## Staphylococcus aureus SAUSA300_1572 – UPF0473 protein SAUSA300_1572

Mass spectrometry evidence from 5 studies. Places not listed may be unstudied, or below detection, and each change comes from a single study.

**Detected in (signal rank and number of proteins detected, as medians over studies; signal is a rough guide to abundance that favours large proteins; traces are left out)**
cultured cells [#530 of 1500 (5 studies, 70 to 970)]

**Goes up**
500 µM 2,2-dipyridyl (6 h) vs untreated, in Staphylococcus aureus USA300 LAC wild-type cells grown in TSB: 1.8x (n=3)
16 h vs 3 h of growth, in cells of Staphylococcus aureus USA300 LAC grown in TSB: 2.5x (n=4)

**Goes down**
growth on bovine serum vs growth on BHI, in Staphylococcus aureus JE2 (MRSA) cultures grown on agar: 2.8x (n=5)
growth in milk vs growth on BHI, in Staphylococcus aureus JE2 (MRSA) cultures grown on agar: 9.9x (n=5)
growth in milk vs growth on bovine serum, in Staphylococcus aureus JE2 (MRSA) cultures grown on agar: 3.1x (n=5)

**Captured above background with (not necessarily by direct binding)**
6 µM L15 probe vs DMSO, in Staphylococcus aureus USA300 Lac (JE2) cells, UV-irradiated, biotin-clicked and streptavidin-enriched: 2.9x (n=4)